# GPI transamidase component Gpi16 subunit family protein (At3g07140), Arabidopsis thaliana

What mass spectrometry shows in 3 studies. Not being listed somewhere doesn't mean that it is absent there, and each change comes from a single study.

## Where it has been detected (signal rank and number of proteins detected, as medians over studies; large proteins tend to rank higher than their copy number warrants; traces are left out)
- whole plant — no. 2800 of 8500 (2 studies, 2000 to 3600)
- seed — no. 4900 of 7800 (1 study)

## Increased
- nitrogen starvation vs control with nitrogen, in atg8 nine-gene mutant — Arabidopsis thaliana plants — 1.8-fold (n=4)